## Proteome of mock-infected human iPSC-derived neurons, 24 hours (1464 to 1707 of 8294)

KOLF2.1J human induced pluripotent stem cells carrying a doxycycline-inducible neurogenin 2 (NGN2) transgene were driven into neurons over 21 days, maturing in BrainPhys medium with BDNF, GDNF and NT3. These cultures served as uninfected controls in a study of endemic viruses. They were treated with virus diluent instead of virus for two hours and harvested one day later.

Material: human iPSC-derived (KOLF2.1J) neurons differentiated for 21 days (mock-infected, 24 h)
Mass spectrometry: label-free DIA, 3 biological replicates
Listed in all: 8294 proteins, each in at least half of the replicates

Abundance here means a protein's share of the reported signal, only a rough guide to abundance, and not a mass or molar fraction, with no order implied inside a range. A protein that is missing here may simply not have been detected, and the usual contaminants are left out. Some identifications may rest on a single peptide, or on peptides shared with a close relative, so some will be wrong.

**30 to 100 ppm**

| gene | description | matched species |
| --- | --- | --- |
| AARSD1 | Alanyl-tRNA editing protein Aarsd1 | Homo sapiens |
| ABHD12 | Lysophosphatidylserine lipase ABHD12 | Homo sapiens |
| ABHD16A | Phosphatidylserine lipase ABHD16A | Homo sapiens |
| ABI2/ABI1 | Abl interactor 2 | Homo sapiens |
| ABR | Active breakpoint cluster region-related protein | Homo sapiens |
| ABRACL | Costars family protein ABRACL | Homo sapiens |
| ACP2 | Lysosomal acid phosphatase | Homo sapiens |
| ACTL6B | Actin-like protein 6B | Homo sapiens |
| ACTN1 | Alpha-actinin-1 | Homo sapiens |
| ACTR10 | Actin-related protein 10 | Homo sapiens |
| ACYP1 | Acylphosphatase-1 | Homo sapiens |
| ADAM11 | Disintegrin and metalloproteinase domain-containing protein 11 | Homo sapiens |
| ADAR | Double-stranded RNA-specific adenosine deaminase | Homo sapiens |
| AIDA | Axin interactor, dorsalization-associated protein | Homo sapiens |
| AIMP1 | Aminoacyl tRNA synthase complex-interacting multifunctional protein 1 | Homo sapiens |
| AKAP12 | A-kinase anchor protein 12 | Homo sapiens |
| ALDH9A1 | 4-trimethylaminobutyraldehyde dehydrogenase | Homo sapiens |
| AP1S1/AP1S3/AP1S2 | AP-1 complex subunit sigma-1A | Homo sapiens |
| APOO | MICOS complex subunit MIC26 | Homo sapiens |
| ARG2 | Arginase-2, mitochondrial | Homo sapiens |
| ARL2 | ADP-ribosylation factor-like protein 2 | Homo sapiens |
| ARMCX3 | Armadillo repeat-containing X-linked protein 3 | Homo sapiens |
| ARPC5L | Actin-related protein 2/3 complex subunit 5-like protein | Homo sapiens |
| ASS1 | Argininosuccinate synthase | Homo sapiens |
| ATCAY | Caytaxin | Homo sapiens |
| ATP1B2 | Sodium/potassium-transporting ATPase subunit beta-2 | Homo sapiens |
| ATP6V1G2 | V-type proton ATPase subunit G 2 | Homo sapiens |
| ATXN2L | Ataxin-2-like protein | Homo sapiens |
| BCR | Breakpoint cluster region protein | Homo sapiens |
| CACNA2D1 | Voltage-dependent calcium channel subunit alpha-2/delta-1 | Homo sapiens |
| CACNB1/CACNB4 | Voltage-dependent L-type calcium channel subunit beta-1 | Homo sapiens |
| CADM2 | Cell adhesion molecule 2 | Homo sapiens |
| CDC42BPB | Serine/threonine-protein kinase MRCK beta | Homo sapiens |
| CDH2 | Cadherin-2 | Homo sapiens |
| CFAP20 | Cilia- and flagella-associated protein 20 | Homo sapiens |
| CHD4 | Chromodomain-helicase-DNA-binding protein 4 | Homo sapiens |
| CHMP2A | Charged multivesicular body protein 2a | Homo sapiens |
| CHMP4C/CHMP4B | Charged multivesicular body protein 4c | Homo sapiens |
| CIAO1 | Probable cytosolic iron-sulfur protein assembly protein CIAO1 | Homo sapiens |
| CLPTM1 | Putative lipid scramblase CLPTM1 | Homo sapiens |
| COPS7B | COP9 signalosome complex subunit 7b | Homo sapiens |
| CORO2A | Coronin-2A | Homo sapiens |
| CPSF6 | Cleavage and polyadenylation specificity factor subunit 6 | Homo sapiens |
| CPSF7 | Cleavage and polyadenylation specificity factor subunit 7 | Homo sapiens |
| CTBP2 | C-terminal-binding protein 2 | Homo sapiens |
| CTNNBL1 | Beta-catenin-like protein 1 | Homo sapiens |
| CTPS2 | CTP synthase 2 | Homo sapiens |
| CUTA | Protein CutA | Homo sapiens |
| DAAM1 | Disheveled-associated activator of morphogenesis 1 | Homo sapiens |
| DCTN2 | Dynactin subunit 2 | Homo sapiens |
| DHX30 | ATP-dependent RNA helicase DHX30 | Homo sapiens |
| DIP2B | Disco-interacting protein 2 homolog B | Homo sapiens |
| DIRAS2 | GTP-binding protein Di-Ras2 | Homo sapiens |
| DKC1 | H/ACA ribonucleoprotein complex subunit DKC1 | Homo sapiens |
| DLGAP4 | Disks large-associated protein 4 | Homo sapiens |
| DNAJA3 | DnaJ homolog subfamily A member 3, mitochondrial | Homo sapiens |
| DNAJC11 | DnaJ homolog subfamily C member 11 | Homo sapiens |
| DOLPP1 | Dolichyldiphosphatase 1 | Homo sapiens |
| DPM1 | Dolichol-phosphate mannosyltransferase subunit 1 | Homo sapiens |
| DYNC1I1 | Cytoplasmic dynein 1 intermediate chain 1 | Homo sapiens |
| DYNLT1 | Dynein light chain Tctex-type 1 | Homo sapiens |
| ECI1 | Enoyl-CoA delta isomerase 1, mitochondrial | Homo sapiens |
| EDC4 | Enhancer of mRNA-decapping protein 4 | Homo sapiens |
| EEF1E1 | Eukaryotic translation elongation factor 1 epsilon-1 | Homo sapiens |
| EIF2B5 | Translation initiation factor eIF2B subunit epsilon | Homo sapiens |
| EIF3I | Eukaryotic translation initiation factor 3 subunit I | Homo sapiens |
| EIF3M | Eukaryotic translation initiation factor 3 subunit M | Homo sapiens |
| EMC1 | ER membrane protein complex subunit 1 | Homo sapiens |
| EPM2AIP1 | EPM2A-interacting protein 1 | Homo sapiens |
| ESYT1 | Extended synaptotagmin-1 | Homo sapiens |
| FAM169A | Soluble lamin-associated protein of 75 kDa | Homo sapiens |
| FARP1 | FERM, ARHGEF and pleckstrin domain-containing protein 1 | Homo sapiens |
| FBXL20/FBXL2 | F-box/LRR-repeat protein 20 | Homo sapiens |
| FGD4 | FYVE, RhoGEF and PH domain-containing protein 4 | Homo sapiens |
| FKBP1A | Peptidyl-prolyl cis-trans isomerase FKBP1A | Homo sapiens |
| FKBP2 | Peptidyl-prolyl cis-trans isomerase FKBP2 | Homo sapiens |
| FLOT1 | Flotillin-1 | Homo sapiens |
| FLOT2 | Flotillin-2 | Homo sapiens |
| G3BP1 | Ras GTPase-activating protein-binding protein 1 | Homo sapiens |
| GAMT | Guanidinoacetate N-methyltransferase | Homo sapiens |
| GCN1 | Stalled ribosome sensor GCN1 | Homo sapiens |
| GFUS | GDP-L-fucose synthase | Homo sapiens |
| GLB1 | Beta-galactosidase | Homo sapiens |
| GLG1 | Golgi apparatus protein 1 | Homo sapiens |
| GSTA4 | Glutathione S-transferase A4 | Homo sapiens |
| GUK1 | Guanylate kinase | Homo sapiens |
| HECTD4 | Probable E3 ubiquitin-protein ligase HECTD4 | Homo sapiens |
| HINT3 | Adenosine 5'-monophosphoramidase HINT3 | Homo sapiens |
| HPCAL1 | Hippocalcin-like protein 1 | Homo sapiens |
| IFT27 | Intraflagellar transport protein 27 homolog | Homo sapiens |
| IGSF3 | Immunoglobulin superfamily member 3 | Homo sapiens |
| INPP4A | Inositol polyphosphate-4-phosphatase type I A | Homo sapiens |
| KYAT3 | Kynurenine--oxoglutarate transaminase 3 | Homo sapiens |
| LAMP2 | Lysosome-associated membrane glycoprotein 2 | Homo sapiens |
| LAP3 | Cytosol aminopeptidase | Homo sapiens |
| LRP1 | Prolow-density lipoprotein receptor-related protein 1 | Homo sapiens |
| LRRC4B | Leucine-rich repeat-containing protein 4B | Homo sapiens |
| LSM14B | Protein LSM14 homolog B | Homo sapiens |
| LSM6 | U6 snRNA-associated Sm-like protein LSm6 | Homo sapiens |
| LSM8 | U6 snRNA-associated Sm-like protein LSm8 | Homo sapiens |
| LTA4H | Leukotriene A-4 hydrolase | Homo sapiens |
| M | Matrix protein 1 | Influenza A virus |
| MAGED2 | Melanoma-associated antigen D2 | Homo sapiens |
| MAN2C1 | Alpha-mannosidase 2C1 | Homo sapiens |
| MECP2 | Methyl-CpG-binding protein 2 | Homo sapiens |
| MICAL1 | [F-actin]-monooxygenase MICAL1 | Homo sapiens |
| MLEC | Malectin | Homo sapiens |
| MMUT | Methylmalonyl-CoA mutase, mitochondrial | Homo sapiens |
| MOGS | Mannosyl-oligosaccharide glucosidase | Homo sapiens |
| MPST | 3-mercaptopyruvate sulfurtransferase | Homo sapiens |
| MSI1 | RNA-binding protein Musashi homolog 1 | Homo sapiens |
| MT-CO1 | Cytochrome c oxidase subunit 1 | Homo sapiens |
| MT-ND1 | NADH-ubiquinone oxidoreductase chain 1 | Homo sapiens |
| MTX2 | Metaxin-2 | Homo sapiens |
| MYDGF | Myeloid-derived growth factor | Homo sapiens |
| MYL6 | Myosin light polypeptide 6 | Homo sapiens |
| NAE1 | NEDD8-activating enzyme E1 regulatory subunit | Homo sapiens |
| NAV1 | Neuron navigator 1 | Homo sapiens |
| NBEA | Neurobeachin | Homo sapiens |
| NCLN | BOS complex subunit NCLN | Homo sapiens |
| NCOA5 | Nuclear receptor coactivator 5 | Homo sapiens |
| NDRG3 | Protein NDRG3 | Homo sapiens |
| NDUFAF3 | NADH dehydrogenase [ubiquinone] 1 alpha subcomplex assembly factor 3 | Homo sapiens |
| NECTIN1 | Nectin-1 | Homo sapiens |
| NOMO3/NOMO2/NOMO1 | BOS complex subunit NOMO3 | Homo sapiens |
| NPLOC4 | Nuclear protein localization protein 4 homolog | Homo sapiens |
| NRP1 | Neuropilin-1 | Homo sapiens |
| NTM | Neurotrimin | Homo sapiens |
| NUBP1 | Cytosolic Fe-S cluster assembly factor NUBP1 | Homo sapiens |
| NUBP2 | Cytosolic Fe-S cluster assembly factor NUBP2 | Homo sapiens |
| NUDCD3 | NudC domain-containing protein 3 | Homo sapiens |
| NUDT16L1 | Tudor-interacting repair regulator protein | Homo sapiens |
| NUP210 | Nuclear pore membrane glycoprotein 210 | Homo sapiens |
| ONECUT2/ONECUT3/ONECUT1 | One cut domain family member 2 | Homo sapiens |
| OSBP | Oxysterol-binding protein 1 | Homo sapiens |
| OSTC | Oligosaccharyltransferase complex subunit OSTC | Homo sapiens |
| PAIP1 | Polyadenylate-binding protein-interacting protein 1 | Homo sapiens |
| PCBP4 | Poly(rC)-binding protein 4 | Homo sapiens |
| PCCB | Propionyl-CoA carboxylase beta chain, mitochondrial | Homo sapiens |
| PGAM5 | Serine/threonine-protein phosphatase PGAM5, mitochondrial | Homo sapiens |
| PITPNA | Phosphatidylinositol transfer protein alpha isoform | Homo sapiens |
| PLAA | Phospholipase A-2-activating protein | Homo sapiens |
| PLCB1 | 1-phosphatidylinositol 4,5-bisphosphate phosphodiesterase beta-1 | Homo sapiens |
| PLCH1 | 1-phosphatidylinositol 4,5-bisphosphate phosphodiesterase eta-1 | Homo sapiens |
| PLEC | Plectin | Homo sapiens |
| PLPBP | Pyridoxal phosphate homeostasis protein | Homo sapiens |
| PMVK | Phosphomevalonate kinase | Homo sapiens |
| PPID | Peptidyl-prolyl cis-trans isomerase D | Homo sapiens |
| PPIH | Peptidyl-prolyl cis-trans isomerase H | Homo sapiens |
| PPIL3 | Peptidyl-prolyl cis-trans isomerase-like 3 | Homo sapiens |
| PPP1R18 | Phostensin | Homo sapiens |
| PPP2R5C | Serine/threonine-protein phosphatase 2A 56 kDa regulatory subunit gamma isoform | Homo sapiens |
| PRKCA | Protein kinase C alpha type | Homo sapiens |
| PRKCB | Protein kinase C beta type | Homo sapiens |
| PRKCI | Protein kinase C iota type | Homo sapiens |
| PSMD5 | 26S proteasome non-ATPase regulatory subunit 5 | Homo sapiens |
| PTBP1 | Polypyrimidine tract-binding protein 1 | Homo sapiens |
| PTDSS1 | Phosphatidylserine synthase 1 | Homo sapiens |
| PTGES2 | Prostaglandin E synthase 2 | Homo sapiens |
| PTGR1 | Prostaglandin reductase 1 | Homo sapiens |
| PTMS | Parathymosin | Homo sapiens |
| PTP4A2 | Protein tyrosine phosphatase type IVA 2 | Homo sapiens |
| PYM1 | Partner of Y14 and mago | Homo sapiens |
| RAB39B | Ras-related protein Rab-39B | Homo sapiens |
| RAB3GAP2 | Rab3 GTPase-activating protein non-catalytic subunit | Homo sapiens |
| RABGGTA | Geranylgeranyl transferase type-2 subunit alpha | Homo sapiens |
| RABL6 | Rab-like protein 6 | Homo sapiens |
| RAD23A/RAD23B | UV excision repair protein RAD23 homolog A | Homo sapiens |
| RAE1 | mRNA export factor RAE1 | Homo sapiens |
| RANBP6 | Ran-binding protein 6 | Homo sapiens |
| RAPH1 | Ras-associated and pleckstrin homology domains-containing protein 1 | Homo sapiens |
| RBBP9 | Serine hydrolase RBBP9 | Homo sapiens |
| RBFOX2 | RNA binding protein fox-1 homolog 2 | Homo sapiens |
| RBM25 | RNA-binding protein 25 | Homo sapiens |
| RCC2 | Protein RCC2 | Homo sapiens |
| RCN2 | Reticulocalbin-2 | Homo sapiens |
| RDX | Radixin | Homo sapiens |
| REEP2 | Receptor expression-enhancing protein 2 | Homo sapiens |
| RHOC | Rho-related GTP-binding protein RhoC | Homo sapiens |
| RIC8B/RIC8A | Chaperone Ric-8B | Homo sapiens |
| RNF7 | RING-box protein 2 | Homo sapiens |
| RNMT | mRNA cap guanine-N(7) methyltransferase | Homo sapiens |
| ROBO1 | Roundabout homolog 1 | Homo sapiens |
| ROGDI | Protein rogdi homolog | Homo sapiens |
| RRAS2 | Ras-related protein R-Ras2 | Homo sapiens |
| RSL1D1 | Ribosomal L1 domain-containing protein 1 | Homo sapiens |
| RTRAF | RNA transcription, translation and transport factor protein | Homo sapiens |
| SCAF8 | SR-related and CTD-associated factor 8 | Homo sapiens |
| SCD | Stearoyl-CoA desaturase | Homo sapiens |
| SEC24A | Protein transport protein Sec24A | Homo sapiens |
| SEC61B | Protein transport protein Sec61 subunit beta | Homo sapiens |
| SEPHS1 | Selenide, water dikinase 1 | Homo sapiens |
| SF3A1 | Splicing factor 3A subunit 1 | Homo sapiens |
| SGTA | Small glutamine-rich tetratricopeptide repeat-containing protein alpha | Homo sapiens |
| SH3GL1/SH3GL2 | Endophilin-A2 | Homo sapiens |
| SH3PXD2B | SH3 and PX domain-containing protein 2B | Homo sapiens |
| SHOC2 | Leucine-rich repeat protein SHOC-2 | Homo sapiens |
| SMN1 | Survival motor neuron protein | Homo sapiens |
| SNRPA | U1 small nuclear ribonucleoprotein A | Homo sapiens |
| SNRPF | Small nuclear ribonucleoprotein F | Homo sapiens |
| SORD | Sorbitol dehydrogenase | Homo sapiens |
| SPCS3 | Signal peptidase complex subunit 3 | Homo sapiens |
| SRGAP2/SRGAP2C | SLIT-ROBO Rho GTPase-activating protein 2 | Homo sapiens |
| SRRT | Serrate RNA effector molecule homolog | Homo sapiens |
| SSR1 | Translocon-associated protein subunit alpha | Homo sapiens |
| SYNE1 | Nesprin-1 | Homo sapiens |
| TBC1D10B | TBC1 domain family member 10B | Homo sapiens |
| TBCA | Tubulin-specific chaperone A | Homo sapiens |
| TFCP2/UBP1 | Alpha-globin transcription factor CP2 | Homo sapiens |
| TFRC | Transferrin receptor protein 1 | Homo sapiens |
| THOC3 | THO complex subunit 3 | Homo sapiens |
| TLN2 | Talin-2 | Homo sapiens |
| TM7SF2 | Delta(14)-sterol reductase TM7SF2 | Homo sapiens |
| TMA7 | Translation machinery-associated protein 7 | Homo sapiens |
| TMED7 | Transmembrane emp24 domain-containing protein 7 | Homo sapiens |
| TMEM132A | Transmembrane protein 132A | Homo sapiens |
| TMEM14C | Transmembrane protein 14C | Homo sapiens |
| TMEM163 | Transmembrane protein 163 | Homo sapiens |
| TMEM63B | Mechanosensitive cation channel TMEM63B | Homo sapiens |
| TMX1 | Thioredoxin-related transmembrane protein 1 | Homo sapiens |
| TNKS1BP1 | 182 kDa tankyrase-1-binding protein | Homo sapiens |
| TPD52 | Tumor protein D52 | Homo sapiens |
| TPD52L2 | Tumor protein D54 | Homo sapiens |
| TPP1 | Tripeptidyl-peptidase 1 | Homo sapiens |
| TPP2 | Tripeptidyl-peptidase 2 | Homo sapiens |
| TPPP | Tubulin polymerization-promoting protein | Homo sapiens |
| TPT1 | TPT1-like protein | Homo sapiens |
| TRIM23 | E3 ubiquitin-protein ligase TRIM23 | Homo sapiens |
| TRMT10C | tRNA methyltransferase 10 homolog C | Homo sapiens |
| TSN | Translin | Homo sapiens |
| TTLL12 | Tubulin--tyrosine ligase-like protein 12 | Homo sapiens |
| TUSC3 | Dolichyl-diphosphooligosaccharide--protein glycosyltransferase subunit TUSC3 | Homo sapiens |
| UBA3 | NEDD8-activating enzyme E1 catalytic subunit | Homo sapiens |
| UBASH3B | Ubiquitin-associated and SH3 domain-containing protein B | Homo sapiens |
| UBE2D4/UBE2D1 | Ubiquitin-conjugating enzyme E2 D4 | Homo sapiens |
| UBE3A | Ubiquitin-protein ligase E3A | Homo sapiens |
| UQCRQ | Cytochrome b-c1 complex subunit 8 | Homo sapiens |
| USP10 | Ubiquitin carboxyl-terminal hydrolase 10 | Homo sapiens |
| USP24 | Ubiquitin carboxyl-terminal hydrolase 24 | Homo sapiens |
| VPS25 | Vacuolar protein-sorting-associated protein 25 | Homo sapiens |
| VPS45 | Vacuolar protein sorting-associated protein 45 | Homo sapiens |
| XPOT | Exportin-T | Homo sapiens |
| ZCCHC3 | Zinc finger CCHC domain-containing protein 3 | Homo sapiens |
| ZMPSTE24 | CAAX prenyl protease 1 homolog | Homo sapiens |